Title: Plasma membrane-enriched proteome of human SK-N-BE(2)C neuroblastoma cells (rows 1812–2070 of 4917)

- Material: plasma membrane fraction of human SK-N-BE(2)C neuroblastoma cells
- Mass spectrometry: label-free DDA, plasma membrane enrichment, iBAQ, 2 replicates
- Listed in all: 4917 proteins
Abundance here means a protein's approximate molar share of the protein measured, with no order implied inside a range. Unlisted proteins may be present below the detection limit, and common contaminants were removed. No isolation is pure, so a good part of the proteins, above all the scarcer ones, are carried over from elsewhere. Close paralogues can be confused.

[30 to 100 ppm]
ABCB10 (ATP-binding cassette sub-family B member 10, mitochondrial): usual location: mitochondrion; ACOT7 (Cytosolic acyl coenzyme A thioester hydrolase): usual location: cytoplasm and cytosol; ACOX1 (Peroxisomal acyl-coenzyme A oxidase 1): usual location: peroxisome; ACP1 (Low molecular weight phosphotyrosine protein phosphatase): usual location: cytoplasm; ACVR1B (Activin receptor type-1B): usual location: cell membrane; AKR1A1 (Aldo-keto reductase family 1 member A1): usual location: cytoplasm and cytosol; ARSB (Arylsulfatase B): usual location: lysosome and cell surface; BNIP1 (Vesicle transport protein SEC20): usual location: endoplasmic reticulum and mitochondrion; C1orf43 (Protein C1orf43): usual location: membrane and Golgi; CBS (Cystathionine beta-synthase): usual location: cytoplasm and nucleus; CCDC28B (Coiled-coil domain-containing protein 28B): usual location: cytoplasm and cytoskeleton; CDK7 (Cyclin-dependent kinase 7): usual location: nucleus and cytoplasm.
CDKAL1 (Threonylcarbamoyladenosine tRNA methylthiotransferase): usual location: endoplasmic reticulum; CEBPZ (CCAAT/enhancer-binding protein zeta): usual location: nucleus; CHCHD6 (MICOS complex subunit MIC25): usual location: mitochondrion; CHMP1A (Charged multivesicular body protein 1a): usual location: cytoplasm and endosome membrane; CHPT1 (Cholinephosphotransferase 1): usual location: Golgi; CMTM3 (CKLF-like MARVEL transmembrane domain-containing protein 3): usual location: membrane; CMTM7 (CKLF-like MARVEL transmembrane domain-containing protein 7): usual location: membrane; CNNM3 (Metal transporter CNNM3): usual location: cell membrane; CNNM4 (Metal transporter CNNM4): usual location: cell membrane; COPS6 (COP9 signalosome complex subunit 6): usual location: nucleus and cytoplasm; COPS8 (COP9 signalosome complex subunit 8): usual location: cytoplasm and nucleus; CPNE8 (Copine-8).
CSNK2A2 (Casein kinase II subunit alpha'): usual location: nucleus and cytoplasm; CTNNAL1 (Alpha-catulin): usual location: cytoplasm and cytoskeleton; DCTN1 (Dynactin subunit 1): usual location: cytoplasm and cytoskeleton; DCUN1D3 (DCN1-like protein 3): usual location: cell membrane and cytoplasm; DCX (Neuronal migration protein doublecortin): usual location: cytoplasm and cell projection; DDX47 (Probable ATP-dependent RNA helicase DDX47): usual location: nucleus and nucleolus; DDX6 (Probable ATP-dependent RNA helicase DDX6): usual location: cytoplasm and p-body; DLL3 (Delta-like protein 3): usual location: membrane; DNAAF5 (Dynein axonemal assembly factor 5): usual location: cytoplasm and dynein axonemal particle; DNAJB12 (DnaJ homolog subfamily B member 12): usual location: endoplasmic reticulum and nucleus; DOLPP1 (Dolichyldiphosphatase 1): usual location: endoplasmic reticulum; EIF3G (Eukaryotic translation initiation factor 3 subunit G): usual location: cytoplasm and nucleus.
EIF4E (Eukaryotic translation initiation factor 4E): usual location: cytoplasm and p-body; EMC4 (ER membrane protein complex subunit 4): usual location: endoplasmic reticulum; ENAH (Protein enabled homolog): usual location: cytoplasm and cytoskeleton; ENOPH1 (Enolase-phosphatase E1): usual location: cytoplasm and nucleus; EPHB3 (Ephrin type-B receptor 3): usual location: cell membrane and cell projection; ETFDH (Electron transfer flavoprotein-ubiquinone oxidoreductase, mitochondrial): usual location: mitochondrion; EXOSC5 (Exosome complex component RRP46): usual location: nucleus and nucleolus; FAM210A (Protein FAM210A): usual location: membrane and mitochondrion; FTH1 (Ferritin heavy chain): usual location: cytoplasm and lysosome; FXR1 (RNA-binding protein FXR1): usual location: cytoplasm and cytoplasmic ribonucleoprotein granule; FZD2 (Frizzled-2): usual location: membrane and cell membrane; GABRB3 (Gamma-aminobutyric acid receptor subunit beta-3): usual location: postsynaptic cell membrane and cell membrane.
GART (Trifunctional purine biosynthetic protein adenosine-3); GDE1 (Glycerophosphodiester phosphodiesterase 1): usual location: cell membrane and cytoplasmic vesicle membrane; GNG3 (Guanine nucleotide-binding protein G(I)/G(S)/G(O) subunit gamma-3): usual location: cell membrane; GRB2 (Growth factor receptor-bound protein 2): usual location: nucleus and cytoplasm; GRIK3 (Glutamate receptor ionotropic, kainate 3): usual location: cell membrane and postsynaptic cell membrane; GSTM2 (Glutathione S-transferase Mu 2): usual location: cytoplasm; HDHD5 (Haloacid dehalogenase-like hydrolase domain-containing 5); HGS (Hepatocyte growth factor-regulated tyrosine kinase substrate): usual location: cytoplasm and early endosome membrane; HINT3 (Adenosine 5'-monophosphoramidase HINT3): usual location: cytoplasm and nucleus; HLA-A (HLA class I histocompatibility antigen, A alpha chain): usual location: cell membrane and endoplasmic reticulum; HMGCS1 (Hydroxymethylglutaryl-CoA synthase, cytoplasmic): usual location: cytoplasm; HYPK (Huntingtin-interacting protein K): usual location: nucleus and cytoplasm.
ISOC2 (Isochorismatase domain-containing protein 2): usual location: cytoplasm and nucleus; JAK1 (Tyrosine-protein kinase JAK1): usual location: endomembrane system; KCT2 (Keratinocyte-associated transmembrane protein 2): usual location: membrane; LDLR (Low-density lipoprotein receptor): usual location: cell membrane and membrane; LEPROTL1 (Leptin receptor overlapping transcript-like 1): usual location: membrane; MAGED2 (Melanoma-associated antigen D2); MAP2 (Microtubule-associated protein 2): usual location: cytoplasm and cytoskeleton; MCM5 (DNA replication licensing factor MCM5): usual location: nucleus and chromosome; MCTS1 (Malignant T-cell-amplified sequence 1): usual location: cytoplasm; MFSD14A (Hippocampus abundant transcript 1 protein): usual location: membrane; MGRN1 (E3 ubiquitin-protein ligase MGRN1): usual location: early endosome and cytoplasm; MINPP1 (Multiple inositol polyphosphate phosphatase 1): usual location: endoplasmic reticulum and secreted.
MRPL1 (Large ribosomal subunit protein uL1m): usual location: mitochondrion; MRPL16 (Large ribosomal subunit protein uL16m): usual location: mitochondrion; MRPL3 (Large ribosomal subunit protein uL3m): usual location: mitochondrion; MRPS14 (Small ribosomal subunit protein uS14m): usual location: mitochondrion; MRTO4 (mRNA turnover protein 4 homolog): usual location: nucleus and nucleolus; NAPG (Gamma-soluble NSF attachment protein): usual location: membrane and Golgi; NDUFA7 (NADH dehydrogenase [ubiquinone] 1 alpha subcomplex subunit 7): usual location: mitochondrion; NDUFAF3 (NADH dehydrogenase [ubiquinone] 1 alpha subcomplex assembly factor 3): usual location: nucleus and mitochondrion; NDUFV3 (NADH dehydrogenase [ubiquinone] flavoprotein 3, mitochondrial): usual location: mitochondrion; NEU1 (Sialidase-1): usual location: lysosome and cell membrane; NPEPPS (Puromycin-sensitive aminopeptidase): usual location: cytoplasm and cytosol; NUMA1 (Nuclear mitotic apparatus protein 1): usual location: nucleus and nucleoplasm.
OGDH (2-oxoglutarate dehydrogenase complex component E1): usual location: mitochondrion and nucleus; OLA1 (Obg-like ATPase 1): usual location: cytoplasm and nucleus; OPA3 (Optic atrophy 3 protein): usual location: mitochondrion; OTUB1 (Ubiquitin thioesterase OTUB1): usual location: cytoplasm; PFN2 (Profilin-2): usual location: cytoplasm and cytoskeleton; PKMYT1 (Membrane-associated tyrosine- and threonine-specific cdc2-inhibitory kinase): usual location: endoplasmic reticulum and Golgi; PKP4 (Plakophilin-4): usual location: cell junction and desmosome; PLA2G15 (Lysosomal phospholipase A and acyltransferase): usual location: lysosome and secreted; PLCB4 (1-phosphatidylinositol 4,5-bisphosphate phosphodiesterase beta-4): usual location: cell membrane; PLEKHH3 (Pleckstrin homology domain-containing family H member 3); PLS3 (Plastin-3): usual location: cytoplasm; POLR2L (DNA-directed RNA polymerases I, II, and III subunit RPABC5): usual location: nucleus and nucleolus.
PPFIBP1 (Liprin-beta-1): usual location: cytoplasm and cell cortex; PRDX5 (Peroxiredoxin-5, mitochondrial): usual location: mitochondrion and cytoplasm; PSMB5 (Proteasome subunit beta type-5): usual location: cytoplasm and nucleus; PSMB6 (Proteasome subunit beta type-6): usual location: cytoplasm and nucleus; PSMD13 (26S proteasome non-ATPase regulatory subunit 13); PSMD3 (26S proteasome non-ATPase regulatory subunit 3); PSMD7 (26S proteasome non-ATPase regulatory subunit 7); PSME1 (Proteasome activator complex subunit 1); PSME2 (Proteasome activator complex subunit 2); PTP4A2 (Protein tyrosine phosphatase type IVA 2): usual location: cell membrane and early endosome; PUM3 (Pumilio homolog 3): usual location: nucleus and nucleolus; PXYLP1 (2-phosphoxylose phosphatase 1): usual location: Golgi.
PYCR2 (Pyrroline-5-carboxylate reductase 2): usual location: cytoplasm and mitochondrion; RCN3 (Reticulocalbin-3): usual location: endoplasmic reticulum; RFC4 (Replication factor C subunit 4): usual location: nucleus; RRS1 (Ribosome biogenesis regulatory protein homolog): usual location: nucleus and nucleolus; SCP2 (Sterol carrier protein 2): usual location: peroxisome and cytoplasm; SEC24C (Protein transport protein Sec24C): usual location: cytoplasmic vesicle and copii-coated vesicle membrane; SGTA (Small glutamine-rich tetratricopeptide repeat-containing protein alpha): usual location: cytoplasm and nucleus; SLC15A4 (Solute carrier family 15 member 4): usual location: lysosome and endosome membrane; SLC18A2 (Synaptic vesicular amine transporter): usual location: cytoplasmic vesicle and secretory vesicle; SLC25A15 (Mitochondrial ornithine transporter 1): usual location: mitochondrion; SLC49A4 (Solute carrier family 49 member 4): usual location: lysosome; SNRNP200 (U5 small nuclear ribonucleoprotein 200 kDa helicase): usual location: nucleus.
SNRPA1 (U2 small nuclear ribonucleoprotein A'): usual location: nucleus; SNRPD3 (Small nuclear ribonucleoprotein Sm D3): usual location: cytoplasm and cytosol; SNX1 (Sorting nexin-1): usual location: endosome membrane and Golgi; SPARC (SPARC): usual location: secreted and extracellular space; SPTLC2 (Serine palmitoyltransferase 2): usual location: endoplasmic reticulum; TARDBP (TAR DNA-binding protein 43): usual location: nucleus and cytoplasm; TBC1D20 (TBC1 domain family member 20): usual location: membrane; TBC1D23 (TBC1 domain family member 23): usual location: Golgi and cytoplasmic vesicle; TERF2IP (Telomeric repeat-binding factor 2-interacting protein 1): usual location: nucleus and cytoplasm; TMEM106B (Transmembrane protein 106B): usual location: late endosome membrane and lysosome; TMEM120B (Transmembrane protein 120B): usual location: nucleus; TMEM184C (Transmembrane protein 184C): usual location: membrane.
TMEM243 (Transmembrane protein 243): usual location: membrane; TMEM63B (Mechanosensitive cation channel TMEM63B): usual location: cell membrane and endoplasmic reticulum; TMEM65 (Transmembrane protein 65): usual location: cell membrane and mitochondrion; TPM2 (Tropomyosin beta chain): usual location: cytoplasm and cytoskeleton; TPP2 (Tripeptidyl-peptidase 2): usual location: cytoplasm and nucleus; TRAPPC3 (Trafficking protein particle complex subunit 3): usual location: Golgi and endoplasmic reticulum; TVP23B (Golgi apparatus membrane protein TVP23 homolog B): usual location: membrane; UBIAD1 (UbiA prenyltransferase domain-containing protein 1): usual location: endoplasmic reticulum and Golgi; UBL4A (Ubiquitin-like protein 4A): usual location: cytoplasm and cytosol; UCHL5 (Ubiquitin carboxyl-terminal hydrolase isozyme L5): usual location: cytoplasm and nucleus; UMPS (Uridine 5'-monophosphate synthase); USE1 (Vesicle transport protein USE1): usual location: endoplasmic reticulum.
VEZT (Vezatin): usual location: cell membrane and cell projection; VMA22 (Vacuolar ATPase assembly protein VMA22): usual location: endosome and lysosome; WDR1 (WD repeat-containing protein 1): usual location: cytoplasm and cytoskeleton; WDR12 (Ribosome biogenesis protein WDR12): usual location: nucleus and nucleolus; WLS (Protein wntless homolog): usual location: Golgi and cytoplasmic vesicle membrane; YIF1B (Protein YIF1B): usual location: endoplasmic reticulum and Golgi; YIPF6 (Protein YIPF6): usual location: Golgi.

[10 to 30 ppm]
AASDHPPT (L-aminoadipate-semialdehyde dehydrogenase-phosphopantetheinyl transferase): usual location: cytoplasm and cytosol; ADAM22 (Disintegrin and metalloproteinase domain-containing protein 22): usual location: cell membrane and cell projection; ADAM9 (Disintegrin and metalloproteinase domain-containing protein 9): usual location: cell membrane and secreted; ADGRG2 (Adhesion G-protein coupled receptor G2): usual location: apical cell membrane; AHNAK (Neuroblast differentiation-associated protein AHNAK): usual location: nucleus; AMPD2 (AMP deaminase 2); AP1S2 (AP-1 complex subunit sigma-2): usual location: Golgi and cytoplasmic vesicle membrane; AP3S1 (AP-3 complex subunit sigma-1): usual location: Golgi and cytoplasmic vesicle membrane; ARPC5 (Actin-related protein 2/3 complex subunit 5): usual location: cytoplasm and cytoskeleton; BCCIP (BRCA2 and CDKN1A-interacting protein): usual location: nucleus and cytoplasm.
BMPR2 (Bone morphogenetic protein receptor type-2): usual location: cell membrane; C2orf72 (Uncharacterized protein C2orf72); CALD1 (Caldesmon): usual location: cytoplasm and cytoskeleton; CAMLG (Guided entry of tail-anchored proteins factor CAMLG): usual location: endoplasmic reticulum; CD99L2 (CD99 antigen-like protein 2): usual location: cell membrane and cell junction; CDC42EP3 (Cdc42 effector protein 3): usual location: endomembrane system and cytoplasm; CDCA3 (Cell division cycle-associated protein 3): usual location: cytoplasm and cytosol; CERS6 (Ceramide synthase 6): usual location: endoplasmic reticulum; CLCN6 (H(+)/Cl(-) exchange transporter 6): usual location: late endosome membrane; CMTM6 (CKLF-like MARVEL transmembrane domain-containing protein 6): usual location: cell membrane and early endosome membrane.
COPB2 (Coatomer subunit beta'): usual location: cytoplasm and cytosol; CORO1B (Coronin-1B): usual location: cytoplasm and cytoskeleton; CYP7B1 (Cytochrome P450 7B1): usual location: endoplasmic reticulum and microsome membrane; DDX18 (ATP-dependent RNA helicase DDX18): usual location: nucleus and nucleolus; DEK (Protein DEK): usual location: nucleus; DGCR2 (Integral membrane protein DGCR2/IDD): usual location: membrane; DNAJA2 (DnaJ homolog subfamily A member 2): usual location: membrane; DOCK7 (Dedicator of cytokinesis protein 7): usual location: cell projection and axon; DRG1 (Developmentally-regulated GTP-binding protein 1): usual location: nucleus and cytoplasm; EEPD1 (Endonuclease/exonuclease/phosphatase family domain-containing protein 1).
EFR3A (Protein EFR3 homolog A): usual location: cell membrane and cytoplasm; EIF2B1 (Translation initiation factor eIF2B subunit alpha): usual location: cytoplasm and cytosol; EIF5 (Eukaryotic translation initiation factor 5): usual location: cytoplasm; EMC10 (ER membrane protein complex subunit 10): usual location: endoplasmic reticulum and secreted; EML4 (Echinoderm microtubule-associated protein-like 4): usual location: cytoplasm and cytoskeleton; ESD (S-formylglutathione hydrolase): usual location: cytoplasm and cytoplasmic vesicle; FARP2 (FERM, ARHGEF and pleckstrin domain-containing protein 2); FOXRED1 (FAD-dependent oxidoreductase domain-containing protein 1): usual location: mitochondrion; GID8 (Glucose-induced degradation protein 8 homolog): usual location: cytoplasm and nucleus; GSPT1 (Eukaryotic peptide chain release factor GTP-binding subunit ERF3A).
HIGD1A (HIG1 domain family member 1A, mitochondrial): usual location: mitochondrion; IFNGR1 (Interferon gamma receptor 1): usual location: cell membrane; ITGA6 (Integrin alpha-6): usual location: cell membrane; KIF26B (Kinesin-like protein KIF26B): usual location: cytoplasm and cytoskeleton; LMBRD2 (G-protein coupled receptor-associated protein LMBRD2): usual location: cell membrane; LPCAT4 (Lysophospholipid acyltransferase LPCAT4): usual location: endoplasmic reticulum; LSM8 (U6 snRNA-associated Sm-like protein LSm8): usual location: nucleus; MBOAT2 (Membrane-bound glycerophospholipid O-acyltransferase 2): usual location: endoplasmic reticulum; MBTPS2 (Membrane-bound transcription factor site-2 protease): usual location: membrane and cytoplasm; METAP2 (Methionine aminopeptidase 2): usual location: cytoplasm.
MICU2 (Calcium uptake protein 2, mitochondrial): usual location: mitochondrion; MRC2 (C-type mannose receptor 2): usual location: membrane; MRPL40 (Large ribosomal subunit protein mL40): usual location: mitochondrion; MRPL45 (Large ribosomal subunit protein mL45): usual location: mitochondrion; MRPL51 (Large ribosomal subunit protein mL51): usual location: mitochondrion; MRPL55 (Large ribosomal subunit protein mL55): usual location: mitochondrion; MRPS17 (Small ribosomal subunit protein uS17m): usual location: mitochondrion; MRPS24 (Small ribosomal subunit protein uS3m): usual location: mitochondrion; MRS2 (Magnesium transporter MRS2 homolog, mitochondrial): usual location: mitochondrion; NCEH1 (Neutral cholesterol ester hydrolase 1): usual location: cell membrane and microsome.
NDUFAF6 (NADH dehydrogenase (ubiquinone) complex I, assembly factor 6): usual location: mitochondrion and cytoplasm; NGDN (Neuroguidin): usual location: nucleus and nucleolus; OAT (Ornithine aminotransferase, mitochondrial): usual location: mitochondrion; ORAI1 (Calcium release-activated calcium channel protein 1): usual location: cell membrane and basolateral cell membrane; PAG1 (Phosphoprotein associated with glycosphingolipid-enriched microdomains 1): usual location: cell membrane; PALS1 (Protein PALS1): usual location: Golgi and cell membrane; PHPT1 (14 kDa phosphohistidine phosphatase): usual location: cytoplasm; PLPPR2 (Phospholipid phosphatase-related protein type 2): usual location: membrane; PODXL (Podocalyxin): usual location: apical cell membrane and cell projection; PPAT (Amidophosphoribosyltransferase).
PRKRA (Interferon-inducible double-stranded RNA-dependent protein kinase activator A): usual location: cytoplasm and perinuclear region; PSPC1 (Paraspeckle component 1): usual location: nucleus and nucleolus; RAB29 (Ras-related protein Rab-7L1): usual location: cell membrane and cytoplasm; RAB8B (Ras-related protein Rab-8B): usual location: cell membrane and cytoplasmic vesicle; REEP3 (Receptor expression-enhancing protein 3): usual location: endoplasmic reticulum; RETSAT (All-trans-retinol 13,14-reductase): usual location: endoplasmic reticulum; RNF149 (E3 ubiquitin-protein ligase RNF149): usual location: membrane; RPE (Ribulose-phosphate 3-epimerase); RPL22L1 (Ribosomal protein eL22-like); SCGN (Secretagogin): usual location: cytoplasm and secreted.
SEC22A (Vesicle-trafficking protein SEC22a): usual location: endoplasmic reticulum; SH3GL1 (Endophilin-A2): usual location: cytoplasm and early endosome membrane; SKIC8 (Superkiller complex protein 8): usual location: nucleus and cytoplasm; SLC17A5 (Sialin): usual location: basolateral cell membrane and cytoplasmic vesicle; SLC20A1 (Sodium-dependent phosphate transporter 1): usual location: cell membrane; SLC35E1 (Solute carrier family 35 member E1): usual location: membrane; SNX12 (Sorting nexin-12): usual location: membrane; SNX5 (Sorting nexin-5): usual location: endosome and early endosome; ST3GAL6 (Type 2 lactosamine alpha-2,3-sialyltransferase): usual location: Golgi; STC2 (Stanniocalcin-2): usual location: secreted.
STXBP3 (Syntaxin-binding protein 3): usual location: cytoplasm and cytosol; SUGT1 (Protein SGT1 homolog): usual location: cytoplasm and nucleus; SUN2 (SUN domain-containing protein 2): usual location: nucleus and endosome membrane; TBRG4 (FAST kinase domain-containing protein 4): usual location: mitochondrion; TDRKH (Tudor and KH domain-containing protein): usual location: cytoplasm and mitochondrion; TEX264 (Testis-expressed protein 264): usual location: endoplasmic reticulum and cytoplasmic vesicle; TMEM104 (Transmembrane protein 104): usual location: membrane; TMEM127 (Transmembrane protein 127): usual location: cell membrane and cytoplasm; TMEM168 (Transmembrane protein 168): usual location: nucleus; TMEM181 (Transmembrane protein 181): usual location: membrane.
TOR1A (Torsin-1A): usual location: endoplasmic reticulum and nucleus; TPP1 (Tripeptidyl-peptidase 1): usual location: lysosome and melanosome; TRIM59 (Tripartite motif-containing protein 59): usual location: endoplasmic reticulum; TXNIP (Thioredoxin-interacting protein): usual location: cytoplasm and nucleus; TXNRD1 (Thioredoxin reductase 1, cytoplasmic): usual location: cytoplasm and nucleus; UBE2V1 (Ubiquitin-conjugating enzyme E2 variant 1): usual location: nucleus; USP46 (Ubiquitin carboxyl-terminal hydrolase 46): usual location: cytoplasm; ZFPL1 (Zinc finger protein-like 1): usual location: Golgi.